**Protein content of untreated human HAP1 cells lacking ERAP1 (rows 1–273 of 8481)**

HAP1 is a near-haploid human leukaemia-derived cell line. ERAP1 is an endoplasmic reticulum aminopeptidase that trims N-terminally extended peptides to the 8 to 12 residues that fit HLA class I molecules. These ERAP1 knockout cells were grown without cytokine and analysed as whole-cell lysates.

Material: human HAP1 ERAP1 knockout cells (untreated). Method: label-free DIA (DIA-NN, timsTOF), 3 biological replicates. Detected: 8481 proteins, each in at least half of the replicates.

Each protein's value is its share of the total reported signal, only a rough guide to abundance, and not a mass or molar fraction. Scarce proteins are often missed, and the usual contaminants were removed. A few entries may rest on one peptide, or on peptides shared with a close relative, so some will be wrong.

H2AC18 Histone H2A type 2-A [20000 ppm]
H2AC21 Histone H2A type 2-B [18000 ppm]
H2BC4 Histone H2B type 1-C/E/F/G/I [13000 ppm]
ACTG1 Actin, cytoplasmic 2 [10000 ppm]
H4C1 Histone H4 [9600 ppm]
TUBA1C Tubulin alpha-1C chain [7300 ppm]
HSP90AB1 Heat shock protein HSP 90-beta [6900 ppm]
H3-7 Histone H3-7 [5600 ppm]
PKM Pyruvate kinase PKM [4800 ppm]
TRAP1 Heat shock protein 75 kDa, mitochondrial [4300 ppm]
TUBB Tubulin beta chain [4000 ppm]
RPS27A Ubiquitin-ribosomal protein eS31 fusion protein [3800 ppm]
H1-4 Histone H1.4 [3800 ppm]
TUBB4B Tubulin beta-4B chain [3600 ppm]
MIF Macrophage migration inhibitory factor [3600 ppm]
HSPA8 Heat shock cognate 71 kDa protein [3300 ppm]
EEF1A2 Elongation factor 1-alpha 2 [3100 ppm]
HSPD1 60 kDa heat shock protein, mitochondrial [3000 ppm]
PGK1 Phosphoglycerate kinase 1 [2800 ppm]
LDHB L-lactate dehydrogenase B chain [2700 ppm]
ENO1 Alpha-enolase [2600 ppm]
EEF2 Elongation factor 2 [2500 ppm]
HSPA5 Endoplasmic reticulum chaperone BiP [2400 ppm]
SLC25A6 ADP/ATP translocase 3 [2400 ppm]
GAPDH Glyceraldehyde-3-phosphate dehydrogenase [2300 ppm]
RAN GTP-binding nuclear protein Ran [2300 ppm]
ALDOA Fructose-bisphosphate aldolase A [2300 ppm]
ILF2 Interleukin enhancer-binding factor 2 [2200 ppm]
HSPE1 10 kDa heat shock protein, mitochondrial [2100 ppm]
UCHL1 Ubiquitin carboxyl-terminal hydrolase isozyme L1 [2100 ppm]
HNRNPA3 Heterogeneous nuclear ribonucleoprotein A3 [2100 ppm]
HSP90AA1 Heat shock protein HSP 90-alpha [2000 ppm]
RPL4 Large ribosomal subunit protein uL4 [2000 ppm]
ACTBL2 Beta-actin-like protein 2 [2000 ppm]
LMNB1 Lamin-B1 [2000 ppm]
MYH9 Myosin-9 [1900 ppm]
HSPA1A/HSPA1B Heat shock 70 kDa protein 1A [1900 ppm]
NPM1 Nucleophosmin [1800 ppm]
HNRNPH1 Heterogeneous nuclear ribonucleoprotein H [1800 ppm]
HNRNPA2B1 Heterogeneous nuclear ribonucleoproteins A2/B1 [1800 ppm]
AHCY Adenosylhomocysteinase [1700 ppm]
PPIA Peptidyl-prolyl cis-trans isomerase A [1700 ppm]
HNRNPK Heterogeneous nuclear ribonucleoprotein K [1700 ppm]
RPL23A Large ribosomal subunit protein uL23 [1700 ppm]
YWHAE 14-3-3 protein epsilon [1700 ppm]
PPIB Peptidyl-prolyl cis-trans isomerase B [1700 ppm]
TUBB4A Tubulin beta-4A chain [1700 ppm]
NCL Nucleolin [1700 ppm]
TPI1 Triosephosphate isomerase [1700 ppm]
PCNA Proliferating cell nuclear antigen [1700 ppm]
HNRNPA1 Heterogeneous nuclear ribonucleoprotein A1 [1700 ppm]
PFN1 Profilin-1 [1600 ppm]
RPS4X Small ribosomal subunit protein eS4, X isoform [1600 ppm]
LDHA L-lactate dehydrogenase A chain [1600 ppm]
GSTP1 Glutathione S-transferase P [1600 ppm]
ILF3 Interleukin enhancer-binding factor 3 [1500 ppm]
RPS7 Small ribosomal subunit protein eS7 [1500 ppm]
EIF4A1 Eukaryotic initiation factor 4A-I [1400 ppm]
RPL7 Large ribosomal subunit protein uL30 [1400 ppm]
CCT5 T-complex protein 1 subunit epsilon [1400 ppm]
RPS18 Small ribosomal subunit protein uS13 [1400 ppm]
NME2 Nucleoside diphosphate kinase B [1400 ppm]
HNRNPC Heterogeneous nuclear ribonucleoproteins C1/C2 [1400 ppm]
RPS9 Small ribosomal subunit protein uS4 [1400 ppm]
RPLP0 Large ribosomal subunit protein uL10 [1400 ppm]
RPS27 Small ribosomal subunit protein eS27 [1400 ppm]
EEF1A1/EEF1A1P5 Elongation factor 1-alpha 1 [1400 ppm]
MDH2 Malate dehydrogenase, mitochondrial [1400 ppm]
ATP5F1B ATP synthase F(1) complex subunit beta, mitochondrial [1300 ppm]
HNRNPD Heterogeneous nuclear ribonucleoprotein D0 [1300 ppm]
DDX5 Probable ATP-dependent RNA helicase DDX5 [1300 ppm]
PTMA Prothymosin alpha [1300 ppm]
RPL10 Large ribosomal subunit protein uL16 [1300 ppm]
NONO Non-POU domain-containing octamer-binding protein [1300 ppm]
RPS6 Small ribosomal subunit protein eS6 [1300 ppm]
TUBA4A Tubulin alpha-4A chain [1300 ppm]
SNRNP70 U1 small nuclear ribonucleoprotein 70 kDa [1300 ppm]
MSN Moesin [1300 ppm]
STRBP Spermatid perinuclear RNA-binding protein [1200 ppm]
HNRNPU Heterogeneous nuclear ribonucleoprotein U [1200 ppm]
RPS14 Small ribosomal subunit protein uS11 [1200 ppm]
CALR Calreticulin [1200 ppm]
RPSA Small ribosomal subunit protein uS2 [1200 ppm]
TKT Transketolase [1200 ppm]
RPL7A Large ribosomal subunit protein eL8 [1200 ppm]
PDIA3 Protein disulfide-isomerase A3 [1200 ppm]
EEF1G Elongation factor 1-gamma [1200 ppm]
GDI2 Rab GDP dissociation inhibitor beta [1200 ppm]
CCT7 T-complex protein 1 subunit eta [1200 ppm]
XRCC6 X-ray repair cross-complementing protein 6 [1200 ppm]
PTBP1 Polypyrimidine tract-binding protein 1 [1200 ppm]
DHX9 ATP-dependent RNA helicase A [1100 ppm]
RACK1 Small ribosomal subunit protein RACK1 [1100 ppm]
FKBP4 Peptidyl-prolyl cis-trans isomerase FKBP4 [1100 ppm]
PRDX1 Peroxiredoxin-1 [1100 ppm]
RPS3 Small ribosomal subunit protein uS3 [1100 ppm]
RPS15A Small ribosomal subunit protein uS8 [1100 ppm]
TCP1 T-complex protein 1 subunit alpha [1100 ppm]
PCBP1 Poly(rC)-binding protein 1 [1100 ppm]
HNRNPM Heterogeneous nuclear ribonucleoprotein M [1100 ppm]
RPS2 Small ribosomal subunit protein uS5 [1100 ppm]
HMGB1 High mobility group protein B1 [1000 ppm]
ACOT7 Cytosolic acyl coenzyme A thioester hydrolase [1000 ppm]
RPL24 Large ribosomal subunit protein eL24 [1000 ppm]
RPL13 Large ribosomal subunit protein eL13 [1000 ppm]
HSP90B1 Endoplasmin [1000 ppm]
CCT6A T-complex protein 1 subunit zeta [1000 ppm]
RPL12 Large ribosomal subunit protein uL11 [1000 ppm]
RPL35 Large ribosomal subunit protein uL29 [1000 ppm]
VCP Transitional endoplasmic reticulum ATPase [1000 ppm]
BSG Basigin [1000 ppm]
PEBP1 Phosphatidylethanolamine-binding protein 1 [1000 ppm]
FLNA Filamin-A [990 ppm]
RPL18 Large ribosomal subunit protein eL18 [990 ppm]
RPL30 Large ribosomal subunit protein eL30 [980 ppm]
RPS16 Small ribosomal subunit protein uS9 [980 ppm]
PHB2 Prohibitin-2 [970 ppm]
EEF1D Elongation factor 1-delta [970 ppm]
CUTA Protein CutA [960 ppm]
PCBP2 Poly(rC)-binding protein 2 [950 ppm]
RBBP7 Histone-binding protein RBBP7 [950 ppm]
PABPC1 Polyadenylate-binding protein 1 [950 ppm]
FASN Fatty acid synthase [950 ppm]
ANXA2 Annexin A2 [950 ppm]
HSPB1 Heat shock protein beta-1 [940 ppm]
RPLP2 Large ribosomal subunit protein P2 [940 ppm]
VIM Vimentin [940 ppm]
CCT4 T-complex protein 1 subunit delta [940 ppm]
PGAM1 Phosphoglycerate mutase 1 [930 ppm]
PHGDH D-3-phosphoglycerate dehydrogenase [930 ppm]
RPS11 Small ribosomal subunit protein uS17 [920 ppm]
ARHGDIA Rho GDP-dissociation inhibitor 1 [920 ppm]
PRDX2 Peroxiredoxin-2 [920 ppm]
RBMX RNA-binding motif protein, X chromosome [920 ppm]
RPL14 Large ribosomal subunit protein eL14 [920 ppm]
STMN2 Stathmin-2 [920 ppm]
HSPA9 Stress-70 protein, mitochondrial [910 ppm]
HNRNPL Heterogeneous nuclear ribonucleoprotein L [910 ppm]
ATP5F1A ATP synthase F(1) complex subunit alpha, mitochondrial [900 ppm]
YBX1 Y-box-binding protein 1 [900 ppm]
RPS19 Small ribosomal subunit protein eS19 [900 ppm]
RPS25 Small ribosomal subunit protein eS25 [900 ppm]
RPL3 Large ribosomal subunit protein uL3 [890 ppm]
YWHAZ 14-3-3 protein zeta/delta [890 ppm]
TPM4 Tropomyosin alpha-4 chain [890 ppm]
H2BC20P/H2BC19P Putative histone H2B type 2-C [890 ppm]
SRSF1 Serine/arginine-rich splicing factor 1 [890 ppm]
RPS12 Small ribosomal subunit protein eS12 [890 ppm]
RPL15 Large ribosomal subunit protein eL15 [890 ppm]
DDX21 Nucleolar RNA helicase 2 [880 ppm]
EIF5A Eukaryotic translation initiation factor 5A-1 [880 ppm]
SNRPD2 Small nuclear ribonucleoprotein Sm D2 [870 ppm]
IMPDH2 Inosine-5'-monophosphate dehydrogenase 2 [870 ppm]
RPL27 Large ribosomal subunit protein eL27 [870 ppm]
GPI Glucose-6-phosphate isomerase [870 ppm]
RPS10 Small ribosomal subunit protein eS10 [860 ppm]
XRCC5 X-ray repair cross-complementing protein 5 [850 ppm]
KPNA2 Importin subunit alpha-1 [850 ppm]
RPS3A Small ribosomal subunit protein eS1 [840 ppm]
MACROH2A1 Core histone macro-H2A.1 [840 ppm]
VDAC1 Non-selective voltage-gated ion channel VDAC1 [830 ppm]
RPS13 Small ribosomal subunit protein uS15 [820 ppm]
MATR3 Matrin-3 [820 ppm]
RPL10A Large ribosomal subunit protein uL1 [820 ppm]
HSP90AB2P Putative heat shock protein HSP 90-beta 2 [820 ppm]
SFPQ Splicing factor, proline- and glutamine-rich [820 ppm]
RPS28 Small ribosomal subunit protein eS28 [810 ppm]
CCT8 T-complex protein 1 subunit theta [810 ppm]
LYN Tyrosine-protein kinase Lyn [800 ppm]
RPL27A Large ribosomal subunit protein uL15 [800 ppm]
NUDC Nuclear migration protein nudC [790 ppm]
SLC25A3 Solute carrier family 25 member 3 [780 ppm]
H3C1/H3-3A/H3C15 Histone H3.1 [780 ppm]
DDX39B Spliceosome RNA helicase DDX39B [780 ppm]
SNRPB Small nuclear ribonucleoprotein-associated proteins B and B' [780 ppm]
STIP1 Stress-induced-phosphoprotein 1 [770 ppm]
ATP5MG ATP synthase F(0) complex subunit g, mitochondrial [770 ppm]
RPL19 Large ribosomal subunit protein eL19 [770 ppm]
KHSRP Far upstream element-binding protein 2 [770 ppm]
VDAC2 Non-selective voltage-gated ion channel VDAC2 [760 ppm]
ARF1 ADP-ribosylation factor 1 [760 ppm]
RPL8 Large ribosomal subunit protein uL2 [750 ppm]
DDT D-dopachrome decarboxylase [750 ppm]
RCC2 Protein RCC2 [750 ppm]
HNRNPDL Heterogeneous nuclear ribonucleoprotein D-like [750 ppm]
RPS5 Small ribosomal subunit protein uS7 [740 ppm]
PPA1 Inorganic pyrophosphatase [740 ppm]
CCT3 T-complex protein 1 subunit gamma [730 ppm]
PSMA4 Proteasome subunit alpha type-4 [730 ppm]
RPL36 Large ribosomal subunit protein eL36 [730 ppm]
CAPRIN1 Caprin-1 [720 ppm]
ANXA5 Annexin A5 [720 ppm]
RPL35A Large ribosomal subunit protein eL33 [720 ppm]
PPP1CB Serine/threonine-protein phosphatase PP1-beta catalytic subunit [720 ppm]
H2AZ1/H2AZ2 Histone H2A.Z [720 ppm]
SYNCRIP Heterogeneous nuclear ribonucleoprotein Q [720 ppm]
EIF3C Eukaryotic translation initiation factor 3 subunit C [710 ppm]
STMN1 Stathmin [710 ppm]
IDH2 Isocitrate dehydrogenase [NADP], mitochondrial [700 ppm]
PTGES3 Prostaglandin E synthase 3 [700 ppm]
RAB7A Ras-related protein Rab-7a [700 ppm]
FUS RNA-binding protein FUS [700 ppm]
PRDX3 Thioredoxin-dependent peroxide reductase, mitochondrial [700 ppm]
SRSF3 Serine/arginine-rich splicing factor 3 [700 ppm]
RPS29 Small ribosomal subunit protein uS14 [690 ppm]
CSE1L Exportin-2 [690 ppm]
DUT Deoxyuridine 5'-triphosphate nucleotidohydrolase, mitochondrial [690 ppm]
RPN1 Dolichyl-diphosphooligosaccharide--protein glycosyltransferase subunit 1 [690 ppm]
TAGLN2 Transgelin-2 [690 ppm]
DBN1 Drebrin [690 ppm]
EIF3H Eukaryotic translation initiation factor 3 subunit H [680 ppm]
EIF4B Eukaryotic translation initiation factor 4B [680 ppm]
RPL26L1 Ribosomal protein uL24-like [680 ppm]
SRSF2 Serine/arginine-rich splicing factor 2 [680 ppm]
APRT Adenine phosphoribosyltransferase [670 ppm]
HSPH1 Heat shock protein 105 kDa [670 ppm]
RPL17 Large ribosomal subunit protein uL22 [660 ppm]
RPS8 Small ribosomal subunit protein eS8 [660 ppm]
RPL34 Large ribosomal subunit protein eL34 [660 ppm]
RPS21 Small ribosomal subunit protein eS21 [660 ppm]
PAFAH1B3 Platelet-activating factor acetylhydrolase IB subunit alpha1 [660 ppm]
CFL1 Cofilin-1 [650 ppm]
RUVBL1 RuvB-like 1 [650 ppm]
RPL6 Large ribosomal subunit protein eL6 [650 ppm]
MCM2 DNA replication licensing factor MCM2 [650 ppm]
PDIA6 Protein disulfide-isomerase A6 [650 ppm]
NACA Nascent polypeptide-associated complex subunit alpha, muscle-specific form [640 ppm]
ERP29 Endoplasmic reticulum resident protein 29 [640 ppm]
DHX15 ATP-dependent RNA helicase DHX15 [640 ppm]
TXN Thioredoxin [640 ppm]
PAICS Bifunctional phosphoribosylaminoimidazole carboxylase/phosphoribosylaminoimidazole succinocarboxamide synthetase [640 ppm]
SOD1 Superoxide dismutase [Cu-Zn] [640 ppm]
RBBP4 Histone-binding protein RBBP4 [630 ppm]
CCT2 T-complex protein 1 subunit beta [630 ppm]
IPO5 Importin-5 [630 ppm]
TUBB2B Tubulin beta-2B chain [630 ppm]
RPL5 Large ribosomal subunit protein uL18 [620 ppm]
SET Protein SET [610 ppm]
PFAS Phosphoribosylformylglycinamidine synthase [610 ppm]
CLIC1 Chloride intracellular channel protein 1 [610 ppm]
CKB Creatine kinase B-type [610 ppm]
RPS20 Small ribosomal subunit protein uS10 [610 ppm]
ESD S-formylglutathione hydrolase [610 ppm]
EIF4G1 Eukaryotic translation initiation factor 4 gamma 1 [610 ppm]
TRIM28 Transcription intermediary factor 1-beta [610 ppm]
MCM3 DNA replication licensing factor MCM3 [610 ppm]
PDIA4 Protein disulfide-isomerase A4 [610 ppm]
TXNL1 Thioredoxin-like protein 1 [600 ppm]
PSMC2 26S proteasome regulatory subunit 7 [600 ppm]
PAFAH1B2 Platelet-activating factor acetylhydrolase IB subunit alpha2 [600 ppm]
GSTO1 Glutathione S-transferase omega-1 [600 ppm]
VARS1 Valine--tRNA ligase [600 ppm]
MTHFD1 C-1-tetrahydrofolate synthase, cytoplasmic [600 ppm]
MAGOHB Protein mago nashi homolog 2 [600 ppm]
PRKDC DNA-dependent protein kinase catalytic subunit [600 ppm]
HNRNPH3 Heterogeneous nuclear ribonucleoprotein H3 [600 ppm]
TUFM Elongation factor Tu, mitochondrial [590 ppm]
DIAPH1 Protein diaphanous homolog 1 [590 ppm]
RPL28 Large ribosomal subunit protein eL28 [590 ppm]
HNRNPF Heterogeneous nuclear ribonucleoprotein F [590 ppm]
CLTC Clathrin heavy chain 1 [590 ppm]
SSRP1 FACT complex subunit SSRP1 [590 ppm]
RPL18A Large ribosomal subunit protein eL20 [590 ppm]
LRPPRC Leucine-rich PPR motif-containing protein, mitochondrial [580 ppm]
TOP2A DNA topoisomerase 2-alpha [580 ppm]
NASP Nuclear autoantigenic sperm protein [580 ppm]
ASNS Asparagine synthetase [glutamine-hydrolyzing] [580 ppm]
PARP1 Poly [ADP-ribose] polymerase 1 [580 ppm]
RPL36AL Ribosomal protein eL42-like [580 ppm]
PGRMC1 Membrane-associated progesterone receptor component 1 [580 ppm]
UBA1 Ubiquitin-like modifier-activating enzyme 1 [570 ppm]
YWHAQ 14-3-3 protein theta [570 ppm]
CANX Calnexin [570 ppm]

Core histones, actin, tubulins, HSP90 and glycolytic enzymes lead the list, a profile typical of a proliferating cell line.